# Homo sapiens COL11A1 Collagen alpha-1(XI) chain

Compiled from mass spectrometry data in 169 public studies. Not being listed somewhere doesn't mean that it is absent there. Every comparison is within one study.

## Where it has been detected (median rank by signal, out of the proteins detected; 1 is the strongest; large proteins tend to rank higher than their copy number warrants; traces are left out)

  meninges  #33 of 3100 (1 study)
  NP/inner annulus fibrosus  #40 of 990 (1 study)
  inner annulus fibrosus  #50 of 970 (1 study)
  nucleus pulposus  #48 of 830 (1 study)
  OMM2.3 cells  #100 of 3300 (1 study)
  outer annulus fibrosus  #80 of 1500 (1 study)
  bone marrow-derived mesenchymal stromal cells  #60 of 650 (1 study)
  fibroblastic foci  #140 of 2700 (1 study)
  dentin  #31 of 120 (1 study)
  pancreatic stroma  #190 of 2000 (1 study)
  intrahepatic cholangiocarcinoma cell lines  #220 of 2700 (1 study)
  MEL202 R625G-DEG cells  #450 of 7900 (1 study)
  olfactory mucosa  #300 of 3300 (1 study)
  tooth dentine  #59 of 120 (1 study)
  intervertebral disc  #58 of 110 (1 study)
  midbrain organoids  #450 of 6300 (1 study)
  annulus fibrosus  #57 of 100 (1 study)
  bone marrow mesenchymal stromal cells  #450 of 5800 (1 study)
  iPSC-derived astrocytes (Homo sapiens with JC polyomavirus)  #540 of 7600 (1 study)
  osteosarcoma cells  #540 of 7100 (1 study)
  articular cartilage  #180 of 630 (3 studies, 51 to 1300)
  intracranial artery  #170 of 420 (1 study)
  iPSC-derived astrocytes  #770 of 6800 (3 studies, 730 to 3000)
  skull  #660 of 4200 (2 studies, 280 to 1000)
  pancreatic β-like cell spheroids  #540 of 2400 (1 study)
  amniotic fluid  #470 of 1700 (2 studies, 380 to 570)
  vitreous humor  #290 of 650 (2 studies, 260 to 330)
  vertebral bone  #240 of 360 (1 study)
  pancreatic tumor  #1100 of 7600 (3 studies, 740 to 1400)
  neuroepithelial stem cells  #750 of 3200 (1 study)
  ARPE-19 cells  #1100 of 6600 (2 studies, 470 to 1700)
  mesangial cells  #1100 of 6800 (1 study)
  2-cell embryo  #1100 of 6100 (1 study)
  glioma stem cells  #1200 of 7000 (3 studies, 730 to 6500)
  HFFF-TERT fibroblasts  #1300 of 6900 (2 studies, 550 to 2100)
  HFFF-TERT fibroblasts (Homo sapiens with Vaccinia virus)  #1400 of 6900 (2 studies, 630 to 2200)
  head and neck squamous cell carcinoma tumor  #1700 of 9200 (1 study)
  fibroblasts (Homo sapiens with Murine respirovirus)  #1500 of 7300 (1 study)
  amnion  #850 of 2100 (1 study)
  glioblastoma cells  #1600 of 7200 (3 studies, 920 to 5900)
  olfactory bulb  #1100 of 3300 (1 study)
  germinal vesicle oocytes  #1500 of 6000 (1 study)
  carotid atherosclerotic plaque  #1300 of 4400 (1 study)
  thyroid  #890 of 1900 (1 study)
  glioblastoma stem cells  #1100 of 2900 (2 studies, 1000 to 1200)
  SaOS-2 cells  #1600 of 5400 (2 studies, 420 to 2700)
  dermal fibroblasts  #1700 of 5900 (3 studies, 1600 to 1700)
  breast tumor  #1400 of 4400 (2 studies, 480 to 2400)
  blood serum  #820 of 1300 (1 study)
  pancreatic tumor stroma  #1000 of 1900 (1 study)
  iPSC-derived macrophages  #2200 of 9100 (1 study)
  U251 cells  #1500 of 4500 (2 studies, 1000 to 2100)
  skull bone marrow  #1500 of 4300 (1 study)
  choroid plexus organoids  #1900 of 6300 (1 study)
  osteoblasts  #2100 of 7100 (1 study)
  soleus muscle  #2000 of 5800 (1 study)
  1321N1 cells  #2700 of 11000 (1 study)
  astrocytes (Homo sapiens with Human immunodeficiency virus 1 with Severe acute respiratory syndrome coronavirus 2)  #1900 of 5600 (1 study)
  astrocytes  #2100 of 5600 (1 study)
  HFFF-TERT fibroblasts (Homo sapiens with human cytomegalovirus)  #2200 of 5800 (1 study)
  astrocytes (Homo sapiens with Severe acute respiratory syndrome coronavirus 2)  #2200 of 5600 (1 study)
  OMM2.5 cells  #1700 of 3400 (1 study)
  liver metastasis  #2500 of 7000 (1 study)
  giant cell tumor of bone cells  #2500 of 7000 (1 study)
  iPSC-derived myoblasts  #2300 of 5700 (1 study)
  lentoid bodies  #2900 of 8700 (1 study)
  craniopharyngioma  #2300 of 5300 (1 study)
  fibroblasts  #2800 of 7500 (2 studies, 1600 to 4000)
  bone marrow mesenchymal stem cells  #2400 of 5500 (2 studies, 2200 to 2600)
  embryoid bodies  #2800 of 7200 (1 study)
  neural stem cells  #3000 of 8400 (2 studies, 2400 to 3600)
  kidney organoids  #2200 of 4200 (1 study)
  TIG-3 cells  #2800 of 6700 (1 study)
  skin fibroblasts  #3000 of 7300 (2 studies, 2800 to 3200)
  HFF-1 cells  #2200 of 4000 (1 study)
  LPS141 cells  #2900 of 6600 (1 study)
  BJ-5ta cells  #3000 of 6400 (1 study)
  metastatic pancreatic ductal adenocarcinoma tumor  #3100 of 7000 (1 study)
  medulloblastoma  #3500 of 8200 (1 study)
  CD4+CCR6+ T cells  #2700 of 5000 (1 study)
  medulloblastoma tumor  #3500 of 8300 (1 study)
  blastocyst  #3000 of 5800 (1 study)
  nasal mucosa  #2500 of 4000 (1 study)
  mesenchymal stem cells  #2900 of 5400 (2 studies, 2300 to 3600)
  pleura  #3000 of 5500 (1 study)
  placenta barrier model  #3400 of 7000 (1 study)
  bone marrow mesenchymal progenitor cells  #2400 of 3500 (1 study)
  foreskin fibroblasts  #3600 of 7200 (1 study)
  cerebral cortex  #3200 of 5600 (1 study)
  iPSC-derived endothelial cells  #3600 of 6700 (1 study)
  iPSC-derived cardiac cells  #3800 of 6800 (1 study)
  cerebral organoids  #4000 of 7500 (3 studies, 1800 to 4300)
  embryonic stem cells  #4400 of 9000 (1 study)
  1BR3-hTERT cells  #4100 of 7400 (1 study)
  HFFF-TERT fibroblasts (Homo sapiens with Human betaherpesvirus 5)  #3800 of 6200 (1 study)
  ovarian tumor  #4100 of 7300 (1 study)
  induced pluripotent stem cells  #4800 of 9600 (1 study)
  pancreas  #4000 of 6400 (1 study)
  kidney cortex  #3900 of 6200 (1 study)
  THP-1 cells  #4300 of 7100 (1 study)
  OV81.2 cells  #4300 of 7200 (1 study)
  SW620 cells  #4300 of 7200 (1 study)
  iPSC-derived cardiomyocytes  #4900 of 8500 (2 studies, 4000 to 5900)
  differentiated neural progenitor cells  #4100 of 5900 (1 study)
  retinal pigment epithelium  #4600 of 7100 (1 study)
  HFFF2 cells  #4500 of 6700 (1 study)
  PANC-1 cells  #5000 of 7800 (3 studies, 4500 to 5100)
  kidney tubular epithelial cells  #5400 of 9200 (1 study)
  OVCAR-3 cells  #4900 of 7300 (1 study)
  articular chondrocytes  #4900 of 7200 (1 study)
  LS180 cells  #6100 of 11000 (1 study)
  D283 Med cells  #5900 of 9600 (1 study)
  cultured cancer cells  #5700 of 8300 (1 study)
  SK-MEL-28 cells  #6700 of 11000 (1 study)
  lung  #6500 of 9800 (2 studies, 5700 to 7400)

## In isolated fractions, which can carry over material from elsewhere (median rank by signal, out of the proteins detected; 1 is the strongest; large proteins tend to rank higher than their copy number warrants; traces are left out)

  H522 cells, culture medium  #4 of 1300 (1 study)
  engineered vascular tissue, ECM-enriched extract (guanidine)  #28 of 7800 (1 study)
  iPSC-derived astrocytes, culture medium  #64 of 3100 (1 study)
  LN-308 cells, culture medium  #38 of 1100 (1 study)
  mesenchymal stem cells, culture medium  #73 of 950 (1 study)
  articular cartilage explants, culture medium  #57 of 460 (1 study)
  osteochondral explant culture medium, culture medium  #58 of 450 (1 study)
  adipose-derived stem cells, culture medium  #75 of 700 (1 study)
  OMM2.5 cells, extracellular vesicles  #120 of 1600 (1 study)
  glioblastoma cells, culture medium  #160 of 2300 (1 study)
  myotubes, culture medium  #180 of 2500 (1 study)
  glioblastoma cells, mitochondria-associated membranes  #400 of 7500 (1 study)
  amniotic mesenchymal stem cells, culture medium  #170 of 970 (1 study)
  bone marrow mesenchymal stromal cells, culture medium  #270 of 1900 (1 study)
  Man-13 embryonic stem cells, culture medium  #300 of 2300 (1 study)
  breast, extracellular matrix  #160 of 540 (1 study)
  3D bone model, culture medium  #420 of 2300 (1 study)
  PANC-1 cells, culture medium  #330 of 1200 (1 study)
  mesenchymal stromal cells, extracellular vesicles  #440 of 2200 (1 study)
  brain microvascular endothelial cells, extracellular vesicles  #380 of 1500 (1 study)
  engineered vascular tissue, soluble extract  #1000 of 8100 (1 study)
  stem cells from human exfoliated deciduous teeth, culture medium  #550 of 2100 (1 study)
  iPSC-derived astrocytes, extracellular vesicles (Homo sapiens with JC polyomavirus)  #770 of 3600 (1 study)
  iPSC-derived astrocytes, extracellular vesicles  #840 of 3600 (1 study)
  fibroblasts, organelles  #1300 of 6700 (1 study)
  fibroblasts, organelles (Homo sapiens with Murine respirovirus)  #1300 of 6700 (1 study)
  fibroblasts, nucleus  #1600 of 6600 (1 study)
  fibroblasts, nucleus (Homo sapiens with Murine respirovirus)  #1700 of 6600 (1 study)

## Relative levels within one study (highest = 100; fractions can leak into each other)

  central nervous system cancer cell lines 100, soft tissue cancer cell lines 88, bone cancer cell lines 10, upper aerodigestive tract cancer cell lines 6, down to thyroid cancer cells 4
  embryoid bodies 100, foreskin fibroblasts 76, induced pluripotent stem cells 21
  embryoid bodies 100, foreskin fibroblasts 63, embryonic stem cells 53
  SK-MEL-3 cells 100, SH-4 cells 77, G-361 cells 77, RPMI-7951 cells 65, down to A375 cells 1
  GIN31 cells 100, astrocytes 56
  fractions of MDA-MB-231 cells: large extracellular vesicles 100, small extracellular vesicles 6

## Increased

  6 Gy irradiation (48 h) vs untreated, in PBRM1 knockout cells [human 1BR3-hTERT immortalized fibroblasts]: 2.4x (n=2)
  immature osteoblasts vs mesenchymal stromal cells [conditioned medium of human bone marrow mesenchymal stromal cells]: quantified only in Osteoblast medium (n=4)
  adipogenic differentiation (14 days) vs undifferentiated [human bone marrow-derived mesenchymal stromal cells expanded in culture]: 4x (n=5)
  triple-negative breast tumor vs matched adjacent non-tumor tissue [surgically resected breast tissue from patients with triple-negative breast cancer]: 34x (n=9)
  development group (neonates and infants) vs children and adults [brain microvessels isolated from post-mortem human cortex]: 11x (n=10)
  doxycycline-induced anti-PRSS35 shRNA vs anti-PRSS35 shRNA without doxycycline (DMSO) [extracellular matrix purified from cultured human dermal fibroblasts with inducible shRNA, treated with sorbitol]: 2.5x (n=3)
  embryoid bodies vs iPSCs [embryoid bodies differentiated from human hi12 iPSCs vs human hi12 induced pluripotent stem cells]: 4.7x (n=3)
  embryoid body differentiation vs undifferentiated stem cells [embryoid bodies differentiated from human H9 embryonic stem cells vs human H9 embryonic stem cells]: 1.9x (n=3)
  CAVIN1 knockdown vs non-targeting control siRNA [human HT-29 colorectal adenocarcinoma cells]: 2.6x (n=6)
  replicative senescent vs proliferative [NP-40-insoluble fraction of human IMR90 lung fibroblasts]: 3.5x (n=4)
  replicative senescent vs proliferative [NP-40-soluble fraction of human IMR90 lung fibroblasts]: quantified only in Senescent (n=4)
  replicative senescent vs proliferative, both ATP-supplemented [NP-40-soluble fraction of human IMR90 lung fibroblasts]: 3.4x (n=4)
  replicative senescent vs proliferative [total lysate of human IMR90 lung fibroblasts]: 4.1x (n=4)
  DMAG-17 (3 days) vs untreated [proliferative early-passage human IMR90 lung fibroblasts]: 3.3x (n=3)
  replicative senescent vs proliferative cells [human IMR90 lung fibroblasts]: 3x (n=4)
  replicative senescence vs proliferative cells [human IMR90 lung fibroblasts]: 5x (n=4)
  replicative senescence vs proliferative [human IMR90 lung fibroblasts]: 4.8x (n=4)
  replicative senescence vs proliferative, both treated with 8 uM Bortezomib for 4 h [human IMR90 lung fibroblasts]: 3.5x (n=4)
  pro-fibrotic conditions (no bFGF, higher seeding density) vs control (bFGF) [decellularized extracellular matrix deposited by iPSC-derived cardiac fibroblasts]: 7.7x (n=3)
  day 34 vs day 22 of differentiation [kidney organoids differentiated from human induced pluripotent stem cells]: 5.8x (n=3)
  TGF-β1 (48 h) vs untreated [culture medium of human kidney PDGFRβ+ mesenchymal cells]: 1.5x (n=3)
  TGF-β1 (72 h) vs untreated [culture medium of human kidney PDGFRβ+ mesenchymal cells]: 1.8x (n=3)
  TGF-β1 (96 h) vs untreated [culture medium of human kidney PDGFRβ+ mesenchymal cells]: 1.8x (n=3)
  TGF-β1 vs untreated [conditioned medium of human LX-2 hepatic stellate cell line]: 1.8x (n=4)
  day 10 vs day 1 of differentiation, with IGF1 [primary human myotubes differentiated in culture from skeletal muscle myoblasts in serum-free medium]: 13x (n=4)
  TGFb1 (20 ng/ml, 5 h) vs untreated, both with control siRNA [conditioned medium of immortalized Duchenne muscular dystrophy human myotubes]: 1.9x (n=3)
  doxycycline-induced CDS2 knockout vs DMSO vehicle [human OMM2.5 uveal melanoma cells expressing Cas9 with a doxycycline-inducible CDS2 sgRNA]: 1.6x (n=3)
  RMC-7977 (168 h) vs DMSO [human PANC-1 pancreatic cancer cells]: 2.3x (n=3)
  day 59 duct-like organoids vs day 13 pancreatic progenitors [pancreatic cells differentiated in vitro from human embryonic stem cell line HUES8]: 5.2x (n=3)
  osteoblastic vs osteolytic prostate cancer bone metastasis [decalcified lumbar vertebral cancellous bone from human cadavers]: 1.9x (n=14)

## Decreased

  HSL siRNA knockdown vs control GFP siRNA [conditioned medium of human adipocytes differentiated in culture from adipose-derived stem cells]: 31x (n=8)
  LPS (24 h) vs untreated [differentiated polarized monolayers of human ARPE-19 cells]: 1.3x (n=3)
  inflammatory cytokines (TNF-alpha, IL-6, sIL-6R) vs untreated [culture medium of human articular cartilage explants]: 4.7x (n=3, technical repeats)
  subarachnoid hemorrhage vs control [cerebrospinal fluid from human patients]: 1.6x (n=4)
  14 days of differentiation (PBS) vs undifferentiated [human neural stem cells differentiated in culture for 14 days vs human neural stem cells in culture]: 1.7x (n=3)
  30 days of differentiation vs undifferentiated stem cells [human neocortex-derived neuroepithelial stem cell cultures]: 23x (n=3)
  60 days of differentiation vs undifferentiated stem cells [human neocortex-derived neuroepithelial stem cell cultures]: 21x (n=3)
  90 days of differentiation vs undifferentiated stem cells [human neocortex-derived neuroepithelial stem cell cultures]: 29x (n=3)
  120 days of differentiation vs undifferentiated stem cells [human neocortex-derived neuroepithelial stem cell cultures]: 11x (n=2)
  rosiglitazone vs solvent control [adipocytes differentiated in culture from stromal vascular fraction cells of human subcutaneous adipose tissue]: 3.1x (n=7)
  5 µM FRB44 vs untreated [patient-derived GNS166 glioma stem cells cultured as adherent neural stem cell cultures]: 2.3x (n=4)
  5 µM FRB56 vs untreated [patient-derived GNS166 glioma stem cells cultured as adherent neural stem cell cultures]: 2.7x (n=4)
  vaccinia virus 12 h vs 18 h mock [human HFFF-TERT fibroblasts]: 1.8x (n=3)
  vaccinia virus 18 h vs 18 h mock [human HFFF-TERT fibroblasts]: 2.5x (n=3)
  C6L-deleted vs wild-type vaccinia virus infection (12 h) [human HFFF-TERT fibroblasts]: 1.4x (n=3)
  MVA infection (8 h) vs mock-infected [human HFFF-TERT telomerase-immortalised foreskin fibroblasts]: 1.6x (n=2)
  MVA infection (12 h) vs mock-infected [human HFFF-TERT telomerase-immortalised foreskin fibroblasts]: 2x (n=2)
  MVA infection (18 h) vs mock-infected [human HFFF-TERT telomerase-immortalised foreskin fibroblasts]: 2.1x (n=2)
  MVA infection with cytosine arabinoside (18 h) vs mock-infected [human HFFF-TERT telomerase-immortalised foreskin fibroblasts]: 2.1x (n=2)
  narciclasine (24 h) vs DMSO [human HMC3 microglial cells]: 9x (n=3)
  Torin2 (24 h) vs DMSO [human HMC3 microglial cells]: 6.3x (n=3)
  Inflachromene (5 days) vs untreated [proliferative early-passage human IMR90 lung fibroblasts]: 2.2x (n=3)
  serum starvation (0.01% FBS, 1 day) vs complete medium [proliferative early-passage human IMR90 lung fibroblasts]: 1.9x (n=3)
  palbociclib (7 days) vs DMSO [serum-free culture medium of human MDA-MB-231 breast cancer cells]: 1.7x (n=3)
  day 8 vs day 0 of neuronal induction, 2D culture [human ReNcell neural stem cells differentiated into neurons]: 2.1x (n=2)
  day 18 vs day 0 of neuronal induction, 2D culture [human ReNcell neural stem cells differentiated into neurons]: 1.5x (n=2)
  day 18 vs day 0 of neuronal induction, 3D culture [human ReNcell neural stem cells differentiated into neurons]: 1.3x (n=2)
  rosiglitazone vs DMSO (8 days) [in vitro differentiated human SGBS adipocytes]: 2x (n=3)
  10 µM TBBPA vs DMSO (8 days) [in vitro differentiated human SGBS adipocytes]: 2.9x (n=4)
  10 µM TBBPS vs DMSO (8 days) [in vitro differentiated human SGBS adipocytes]: 2.2x (n=4)
  10 µM TCBPA vs DMSO (8 days) [in vitro differentiated human SGBS adipocytes]: 2.9x (n=4)
  10 µM TCBPS vs DMSO (8 days) [in vitro differentiated human SGBS adipocytes]: 1.6x (n=4)
  TBXT-inhibiting DARPin D4 vs control DARPin E3_5, both with IGFBP3 knockout [human UM-Chor1 chordoma cells expressing Cas9]: 2.7x (n=3)

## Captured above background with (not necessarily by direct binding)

  nanoparticle set B enrichment vs no nanoparticles [human cerebrospinal fluid peptides in the flow-through of mixed-mode anion exchange glycopeptide enrichment]: 4.1x (n=2)
  guanidine-extracted ECM-enriched fraction vs tissue lysis buffer soluble fraction [engineered vascular tissues (fibrin-based 3D hydrogels) from primary human aortic smooth muscle cells, deglycosylated]: 23x (n=7)
  HA lysosome IP vs FLAG control IP, both DMSO-treated [lysosome immunoprecipitates (LysoIP, HA-tagged) from patient-derived glioblastoma stem-like cells vs FLAG-tag control immunoprecipitates from patient-derived glioblastoma stem-like cells]: quantified only in HA DMSO (n=4)

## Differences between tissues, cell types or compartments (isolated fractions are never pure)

  amniotic mesenchymal stem cell medium vs amniotic epithelial cell medium [Homo sapiens culture medium]: quantified only in hAMSC medium (n=3)
  cultured fibroblasts vs cultured keratinocytes [Homo sapiens]: quantified only in fibroblasts (n=5)
  fibroblasts vs iPSCs [Homo sapiens]: 3.6x higher (n=3)
  foreskin fibroblasts vs HS980 embryonic stem cells [Homo sapiens]: 1.3x higher (n=3)
  stroma vs tumor epithelium [Homo sapiens]: 5.9x higher (n=15)
  skull vs vertebra [Homo sapiens]: 7.4x higher (n=15)
  subacromial bursa vs supraspinatus tendon [Homo sapiens]: 3.2x lower (n=7)
  fibroblast-like synoviocytes vs mesenchymal stromal cells [Homo sapiens]: 220x lower (n=5)
  whole adipose tissue vs stromal vascular fraction [Homo sapiens]: 6.3x higher (n=7)